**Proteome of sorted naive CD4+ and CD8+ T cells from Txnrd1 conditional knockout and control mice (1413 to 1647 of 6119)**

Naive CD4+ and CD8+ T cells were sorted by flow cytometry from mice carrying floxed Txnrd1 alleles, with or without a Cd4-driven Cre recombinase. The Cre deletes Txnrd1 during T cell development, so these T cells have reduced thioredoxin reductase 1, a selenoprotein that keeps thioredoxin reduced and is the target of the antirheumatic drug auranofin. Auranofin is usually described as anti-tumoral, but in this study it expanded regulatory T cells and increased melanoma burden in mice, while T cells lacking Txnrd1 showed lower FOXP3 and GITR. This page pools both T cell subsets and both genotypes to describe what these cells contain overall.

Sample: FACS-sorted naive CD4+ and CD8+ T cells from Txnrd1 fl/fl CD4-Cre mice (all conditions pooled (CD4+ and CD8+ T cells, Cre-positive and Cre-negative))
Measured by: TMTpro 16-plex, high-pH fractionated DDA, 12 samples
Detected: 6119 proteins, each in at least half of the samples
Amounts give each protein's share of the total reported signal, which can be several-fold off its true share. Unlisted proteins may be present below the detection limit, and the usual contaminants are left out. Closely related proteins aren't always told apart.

| rank | symbol | description | amount (%) |
| --- | --- | --- | --- |
| 1413 | Hibch | 3-hydroxyisobutyryl-CoA hydrolase, mitochondrial | 0.013 |
| 1414 | Tpm4 | Tropomyosin alpha-4 chain | 0.013 |
| 1415 | Cmpk1 | UMP-CMP kinase | 0.013 |
| 1416 | Agk | Acylglycerol kinase, mitochondrial | 0.013 |
| 1417 | Svil | Supervillin | 0.013 |
| 1418 | Ahcyl1 | S-adenosylhomocysteine hydrolase-like protein 1 | 0.013 |
| 1419 | Ftsj3 | pre-rRNA 2'-O-ribose RNA methyltransferase FTSJ3 | 0.013 |
| 1420 | Ddx39a | ATP-dependent RNA helicase DDX39A | 0.013 |
| 1421 | Hsdl2 | Hydroxysteroid dehydrogenase-like protein 2 | 0.013 |
| 1422 | Rnf40 | E3 ubiquitin-protein ligase BRE1B | 0.013 |
| 1423 | Arih1 | E3 ubiquitin-protein ligase ARIH1 | 0.013 |
| 1424 | Csnk2a2 | Casein kinase II subunit alpha' | 0.013 |
| 1425 | Dctn1 | Dynactin subunit 1 | 0.013 |
| 1426 | Lactb | Serine beta-lactamase-like protein LACTB, mitochondrial | 0.013 |
| 1427 | Bsg | Basigin | 0.013 |
| 1428 | Ndufs7 | NADH dehydrogenase [ubiquinone] iron-sulfur protein 7, mitochondrial | 0.013 |
| 1429 | Lyar | Cell growth-regulating nucleolar protein | 0.013 |
| 1430 | Timm50 | Mitochondrial import inner membrane translocase subunit TIM50 | 0.013 |
| 1431 | Cd48 | CD48 antigen | 0.013 |
| 1432 | Snrpb/Snrpn | Small nuclear ribonucleoprotein-associated protein B | 0.013 |
| 1433 | Pbdc1 | Protein PBDC1 | 0.013 |
| 1434 | Scfd1 | Sec1 family domain-containing protein 1 | 0.013 |
| 1435 | Slc25a20 | Mitochondrial carnitine/acylcarnitine carrier protein | 0.013 |
| 1436 | Rpf2 | Ribosome production factor 2 homolog | 0.013 |
| 1437 | Zfr | Zinc finger RNA-binding protein | 0.013 |
| 1438 | Ddx10 | Probable ATP-dependent RNA helicase DDX10 | 0.013 |
| 1439 | Kpna2 | Importin subunit alpha-1 | 0.013 |
| 1440 | Galnt7 | N-acetylgalactosaminyltransferase 7 | 0.013 |
| 1441 | Ppp6r3 | Serine/threonine-protein phosphatase 6 regulatory subunit 3 | 0.013 |
| 1442 | Ube3a | Ubiquitin-protein ligase E3A | 0.013 |
| 1443 | Naa10 | N-alpha-acetyltransferase 10 | 0.013 |
| 1444 | Pik3cd | Phosphatidylinositol 4,5-bisphosphate 3-kinase catalytic subunit delta isoform | 0.013 |
| 1445 | Dnajb11 | DnaJ homolog subfamily B member 11 | 0.013 |
| 1446 | Pura | Transcriptional activator protein Pur-alpha | 0.013 |
| 1447 | Dhfr | Dihydrofolate reductase | 0.013 |
| 1448 | Psmd4 | 26S proteasome non-ATPase regulatory subunit 4 | 0.013 |
| 1449 | Septin2 | Septin-2 | 0.013 |
| 1450 | Rbm17 | Splicing factor 45 | 0.013 |
| 1451 | Copg2 | Coatomer subunit gamma-2 | 0.013 |
| 1452 | Dbt | Lipoamide acyltransferase component of branched-chain alpha-keto acid dehydrogenase complex, mitochondrial | 0.013 |
| 1453 | Sec11a | Signal peptidase complex catalytic subunit SEC11A | 0.013 |
| 1454 | Polr2e | DNA-directed RNA polymerases I, II, and III subunit RPABC1 | 0.013 |
| 1455 | Txnl1 | Thioredoxin-like protein 1 | 0.013 |
| 1456 | Erp44 | Endoplasmic reticulum resident protein 44 | 0.013 |
| 1457 | Elp1 | Elongator complex protein 1 | 0.013 |
| 1458 | Srsf11 | Serine and arginine-rich splicing factor 11 | 0.013 |
| 1459 | Grb2 | Growth factor receptor-bound protein 2 | 0.013 |
| 1460 | Ndufa2 | NADH dehydrogenase [ubiquinone] 1 alpha subcomplex subunit 2 | 0.013 |
| 1461 | Urb1 | Nucleolar pre-ribosomal-associated protein 1 | 0.013 |
| 1462 | Coro1c | Coronin-1C | 0.013 |
| 1463 | Ints4 | Integrator complex subunit 4 | 0.013 |
| 1464 | Virma | Protein virilizer homolog | 0.013 |
| 1465 | Baz1a | Bromodomain adjacent to zinc finger domain protein 1A | 0.013 |
| 1466 | Nol6 | Nucleolar protein 6 | 0.013 |
| 1467 | Eloc | Elongin-C | 0.013 |
| 1468 | Hspa1a/Hspa1b | Heat shock 70 kDa protein 1A | 0.013 |
| 1469 | Rrp7a | Ribosomal RNA-processing protein 7 homolog A | 0.013 |
| 1470 | Gpx1 | Glutathione peroxidase 1 | 0.013 |
| 1471 | Hspbp1 | Hsp70-binding protein 1 | 0.013 |
| 1472 | Srpra | Signal recognition particle receptor subunit alpha | 0.013 |
| 1473 | Parp3 | Protein mono-ADP-ribosyltransferase PARP3 | 0.013 |
| 1474 | Spn | Leukosialin | 0.013 |
| 1475 | Tra2a | Transformer-2 protein homolog alpha | 0.013 |
| 1476 | Adgre5 | Adhesion G protein-coupled receptor E5 | 0.013 |
| 1477 | Dhx16 | Pre-mRNA-splicing factor ATP-dependent RNA helicase DHX16 | 0.013 |
| 1478 | Rbm10 | RNA-binding protein 10 | 0.013 |
| 1479 | Nipsnap1 | Protein NipSnap homolog 1 | 0.013 |
| 1480 | Prkcb | Protein kinase C beta type | 0.013 |
| 1481 | Kri1 | Protein KRI1 homolog | 0.013 |
| 1482 | R3hdm1 | R3H domain containing 1 | 0.013 |
| 1483 | Vasp | Vasodilator-stimulated phosphoprotein | 0.013 |
| 1484 | Fam136a | Protein FAM136A | 0.013 |
| 1485 | Zc3h4 | Zinc finger CCCH domain-containing protein 4 | 0.012 |
| 1486 | Mtf2 | Metal-response element-binding transcription factor 2 | 0.012 |
| 1487 | Pbk | Lymphokine-activated killer T-cell-originated protein kinase | 0.012 |
| 1488 | Rnpep | Aminopeptidase B | 0.012 |
| 1489 | Polr2c | DNA-directed RNA polymerase II subunit RPB3 | 0.012 |
| 1490 | Pola2 | DNA polymerase alpha subunit B | 0.012 |
| 1491 | Wdr5 | WD repeat-containing protein 5 | 0.012 |
| 1492 | Dgkz | Diacylglycerol kinase zeta | 0.012 |
| 1493 | Ywhah | 14-3-3 protein eta | 0.012 |
| 1494 | Eml4 | Echinoderm microtubule-associated protein-like 4 | 0.012 |
| 1495 | Myo9b | Unconventional myosin-IXb | 0.012 |
| 1496 | Plin3 | Perilipin-3 | 0.012 |
| 1497 | Tbrg4 | FAST kinase domain-containing protein 4 | 0.012 |
| 1498 | Ano6 | Anoctamin-6 | 0.012 |
| 1499 | Cox7a2 | Cytochrome c oxidase subunit 7A2, mitochondrial | 0.012 |
| 1500 | Usp4 | Ubiquitin carboxyl-terminal hydrolase 4 | 0.012 |
| 1501 | Cops6 | COP9 signalosome complex subunit 6 | 0.012 |
| 1502 | Sec22b | Vesicle-trafficking protein SEC22b | 0.012 |
| 1503 | Dffa | DNA fragmentation factor subunit alpha | 0.012 |
| 1504 | Abr | Active breakpoint cluster region-related protein | 0.012 |
| 1505 | Xpo5 | Exportin-5 | 0.012 |
| 1506 | Manf | Mesencephalic astrocyte-derived neurotrophic factor | 0.012 |
| 1507 | Blvra | Biliverdin reductase A | 0.012 |
| 1508 | Sumo1 | Small ubiquitin-related modifier 1 | 0.012 |
| 1509 | Hm13 | Signal peptide peptidase | 0.012 |
| 1510 | Bud31 | Protein BUD31 homolog | 0.012 |
| 1511 | Ube2k | Ubiquitin-conjugating enzyme E2 K | 0.012 |
| 1512 | Farsa | Phenylalanine--tRNA ligase alpha subunit | 0.012 |
| 1513 | Akr1c13 | Aldo-keto reductase family 1 member C13 | 0.012 |
| 1514 | Gemin5 | Gem-associated protein 5 | 0.012 |
| 1515 | Ap3b1 | AP-3 complex subunit beta-1 | 0.012 |
| 1516 | Ddx56 | Probable ATP-dependent RNA helicase DDX56 | 0.012 |
| 1517 | Ncbp2 | Nuclear cap-binding protein subunit 2 | 0.012 |
| 1518 | Rbm6 | RNA binding motif protein 6 | 0.012 |
| 1519 | Cul5 | Cullin-5 | 0.012 |
| 1520 | Aip | AH receptor-interacting protein | 0.012 |
| 1521 | Ehd3 | EH domain-containing protein 3 | 0.012 |
| 1522 | Cdc16 | Cell division cycle protein 16 homolog | 0.012 |
| 1523 | Mcts1 | Malignant T-cell-amplified sequence 1 | 0.012 |
| 1524 | Marcksl1 | MARCKS-related protein | 0.012 |
| 1525 | Drg1 | Developmentally-regulated GTP-binding protein 1 | 0.012 |
| 1526 | Txlna | Alpha-taxilin | 0.012 |
| 1527 | Ubxn1 | UBX domain-containing protein 1 | 0.012 |
| 1528 | Drg2 | Developmentally-regulated GTP-binding protein 2 | 0.012 |
| 1529 | Bphl | Serine hydrolase BPHL | 0.012 |
| 1530 | Nup62 | Nuclear pore glycoprotein p62 | 0.012 |
| 1531 | Erp29 | Endoplasmic reticulum resident protein 29 | 0.012 |
| 1532 | Ndufa8 | NADH dehydrogenase [ubiquinone] 1 alpha subcomplex subunit 8 | 0.012 |
| 1533 | Tnpo3 | Transportin-3 | 0.012 |
| 1534 | Ctr9 | RNA polymerase-associated protein CTR9 homolog | 0.012 |
| 1535 | Trnt1 | CCA tRNA nucleotidyltransferase 1, mitochondrial | 0.012 |
| 1536 | Kdm3b | Lysine-specific demethylase 3B | 0.012 |
| 1537 | Lsm14a | Protein LSM14 homolog A | 0.012 |
| 1538 | Syf2 | Pre-mRNA-splicing factor SYF2 | 0.012 |
| 1539 | Rpa2 | Replication protein A 32 kDa subunit | 0.012 |
| 1540 | Lrch4 | Leucine-rich repeat and calponin homology domain-containing protein 4 | 0.012 |
| 1541 | Pum2 | Pumilio homolog 2 | 0.012 |
| 1542 | Sf3b4 | Splicing factor 3B subunit 4 | 0.012 |
| 1543 | Hdac3 | Histone deacetylase 3 | 0.012 |
| 1544 | Dnaja3 | DnaJ homolog subfamily A member 3, mitochondrial | 0.012 |
| 1545 | Prkcq | Protein kinase C theta type | 0.012 |
| 1546 | Map2k1 | Dual specificity mitogen-activated protein kinase kinase 1 | 0.012 |
| 1547 | Arrb2 | Beta-arrestin-2 | 0.012 |
| 1548 | Scp2 | Sterol carrier protein 2 | 0.012 |
| 1549 | Txndc12 | Thioredoxin domain-containing protein 12 | 0.012 |
| 1550 | Cdkn2aip | CDKN2A-interacting protein | 0.012 |
| 1551 | Hpcal1/Hpca | Hippocalcin-like protein 1 | 0.012 |
| 1552 | Ankrd13a | Ankyrin repeat domain-containing protein 13A | 0.012 |
| 1553 | Dsp | Desmoplakin | 0.012 |
| 1554 | Ap3d1 | AP-3 complex subunit delta-1 | 0.012 |
| 1555 | Adprh | ADP-ribosylhydrolase ARH1 | 0.012 |
| 1556 | Nt5dc2 | 5'-nucleotidase domain containing 2 | 0.012 |
| 1557 | Eif1ax | Eukaryotic translation initiation factor 1A, X-chromosomal | 0.012 |
| 1558 | Cmtr1 | Cap-specific mRNA (nucleoside-2'-O-)-methyltransferase 1 | 0.012 |
| 1559 | Eif3j1/Eif3j2 | Eukaryotic translation initiation factor 3 subunit J-A | 0.012 |
| 1560 | Pip4k2a | Phosphatidylinositol 5-phosphate 4-kinase type-2 alpha | 0.012 |
| 1561 | Ube2n | Ubiquitin-conjugating enzyme E2 N | 0.012 |
| 1562 | Pfkl | ATP-dependent 6-phosphofructokinase, liver type | 0.012 |
| 1563 | Anp32e | Acidic leucine-rich nuclear phosphoprotein 32 family member E | 0.012 |
| 1564 | Tmx1 | Thioredoxin-related transmembrane protein 1 | 0.012 |
| 1565 | Ilkap | Integrin-linked kinase-associated serine/threonine phosphatase 2C | 0.012 |
| 1566 | Bop1 | Ribosome biogenesis protein BOP1 | 0.012 |
| 1567 | Ythdf2 | YTH domain-containing family protein 2 | 0.012 |
| 1568 | Ubxn7 | UBX domain-containing protein 7 | 0.012 |
| 1569 | Arfgap1 | ADP-ribosylation factor GTPase-activating protein 1 | 0.012 |
| 1570 | Tapbpl | Tapasin-related protein | 0.012 |
| 1571 | Tsr1 | Pre-rRNA-processing protein TSR1 homolog | 0.012 |
| 1572 | Sf3b6 | Splicing factor 3B subunit 6 | 0.012 |
| 1573 | Yme1l1 | ATP-dependent zinc metalloprotease YME1L1 | 0.012 |
| 1574 | Acap1 | Arf-GAP with coiled-coil, ANK repeat and PH domain-containing protein 1 | 0.012 |
| 1575 | Ap2a2 | AP-2 complex subunit alpha-2 | 0.012 |
| 1576 | Snx5 | Sorting nexin-5 | 0.012 |
| 1577 | Pgm1 | Phosphoglucomutase-1 | 0.012 |
| 1578 | Exosc8 | Exosome complex component RRP43 | 0.012 |
| 1579 | Chchd3 | MICOS complex subunit Mic19 | 0.012 |
| 1580 | G3bp2 | Ras GTPase-activating protein-binding protein 2 | 0.012 |
| 1581 | Arhgap1 | Rho GTPase-activating protein 1 | 0.012 |
| 1582 | Ncoa5 | Nuclear receptor coactivator 5 | 0.012 |
| 1583 | Snx6 | Sorting nexin-6 | 0.012 |
| 1584 | Ints9 | Integrator complex subunit 9 | 0.012 |
| 1585 | Mob4 | MOB-like protein phocein | 0.012 |
| 1586 | Rab5c | Ras-related protein Rab-5C | 0.012 |
| 1587 | Apbb1ip | Amyloid beta A4 precursor protein-binding family B member 1-interacting protein | 0.011 |
| 1588 | Prcc | Papillary Renal Cell carcinoma (Translocation-associated) | 0.011 |
| 1589 | Znf148 | Zinc finger protein 148 | 0.011 |
| 1590 | Ostf1 | Osteoclast-stimulating factor 1 | 0.011 |
| 1591 | Cdc40 | Pre-mRNA-processing factor 17 | 0.011 |
| 1592 | Gimap7 | GTPase, IMAP family member 7 | 0.011 |
| 1593 | Cdc23 | Cell division cycle protein 23 homolog | 0.011 |
| 1594 | H1-4 | Histone H1.4 | 0.011 |
| 1595 | Ctps1 | CTP synthase 1 | 0.011 |
| 1596 | Atp5mg | ATP synthase F(0) complex subunit g, mitochondrial | 0.011 |
| 1597 | Senp3 | Sentrin-specific protease 3 | 0.011 |
| 1598 | Nup54 | Nuclear pore complex protein Nup54 | 0.011 |
| 1599 | Nop14 | Nucleolar protein 14 | 0.011 |
| 1600 | Bcas2 | Pre-mRNA-splicing factor SPF27 | 0.011 |
| 1601 | Hsd11b1 | 11-beta-hydroxysteroid dehydrogenase 1 | 0.011 |
| 1602 | Hspa14 | Heat shock 70 kDa protein 14 | 0.011 |
| 1603 | Ero1a | ERO1-like protein alpha | 0.011 |
| 1604 | Nampt | Nicotinamide phosphoribosyltransferase | 0.011 |
| 1605 | Morc3 | MORC family CW-type zinc finger protein 3 | 0.011 |
| 1606 | Pnp | Purine nucleoside phosphorylase | 0.011 |
| 1607 | Slc25a24 | Mitochondrial adenyl nucleotide antiporter SLC25A24 | 0.011 |
| 1608 | Brd2 | Bromodomain-containing protein 2 | 0.011 |
| 1609 | Rps28 | Small ribosomal subunit protein eS28 | 0.011 |
| 1610 | Thoc5 | THO complex subunit 5 homolog | 0.011 |
| 1611 | Ints7 | Integrator complex subunit 7 | 0.011 |
| 1612 | Ak3 | GTP:AMP phosphotransferase AK3, mitochondrial | 0.011 |
| 1613 | Elf1 | ETS-related transcription factor Elf-1 | 0.011 |
| 1614 | Ppp6c | Serine/threonine-protein phosphatase 6 catalytic subunit | 0.011 |
| 1615 | Gbf1 | Golgi-specific brefeldin A-resistance guanine nucleotide exchange factor 1 | 0.011 |
| 1616 | Slc25a13 | Electrogenic aspartate/glutamate antiporter SLC25A13, mitochondrial | 0.011 |
| 1617 | Naa50 | N-alpha-acetyltransferase 50 | 0.011 |
| 1618 | Bcl7b | B-cell CLL/lymphoma 7 protein family member B | 0.011 |
| 1619 | Cnot2 | CCR4-NOT transcription complex subunit 2 | 0.011 |
| 1620 | Polr2h | DNA-directed RNA polymerases I, II, and III subunit RPABC3 | 0.011 |
| 1621 | Ranbp3 | Ran-binding protein 3 | 0.011 |
| 1622 | Mrps35 | Small ribosomal subunit protein mS35 | 0.011 |
| 1623 | Wdr46 | WD repeat-containing protein 46 | 0.011 |
| 1624 | Sec62 | Translocation protein SEC62 | 0.011 |
| 1625 | Nudcd2 | NudC domain-containing protein 2 | 0.011 |
| 1626 | Eci1 | Enoyl-CoA delta isomerase 1, mitochondrial | 0.011 |
| 1627 | Lpxn | Leupaxin | 0.011 |
| 1628 | Rai1 | Retinoic acid-induced protein 1 | 0.011 |
| 1629 | Arpp19 | cAMP-regulated phosphoprotein 19 | 0.011 |
| 1630 | Clip1 | CAP-GLY domain containing linker protein 1 | 0.011 |
| 1631 | Arfip1 | Arfaptin-1 | 0.011 |
| 1632 | Irag2 | Inositol 1,4,5-triphosphate receptor associated 2 | 0.011 |
| 1633 | Lsm8 | U6 snRNA-associated Sm-like protein LSm8 | 0.011 |
| 1634 | Ezh2 | Histone-lysine N-methyltransferase EZH2 | 0.011 |
| 1635 | Ctsb | Cathepsin B | 0.011 |
| 1636 | Golgb1 | Golgin B1 | 0.011 |
| 1637 | Eps15l1 | Epidermal growth factor receptor substrate 15-like 1 | 0.011 |
| 1638 | Maz | Myc-associated zinc finger protein | 0.011 |
| 1639 | Rfc4 | Replication factor C subunit 4 | 0.011 |
| 1640 | Cdca8 | Borealin | 0.011 |
| 1641 | Mecr | Enoyl-[acyl-carrier-protein] reductase, mitochondrial | 0.011 |
| 1642 | Atad1 | Outer mitochondrial transmembrane helix translocase | 0.011 |
| 1643 | Mrps30 | Large ribosomal subunit protein mL65 | 0.011 |
| 1644 | Ints3 | Integrator complex subunit 3 | 0.011 |
| 1645 | Prkch | Protein kinase C eta type | 0.011 |
| 1646 | Aurkb | Aurora kinase B | 0.011 |
| 1647 | Tbcb | Tubulin-folding cofactor B | 0.011 |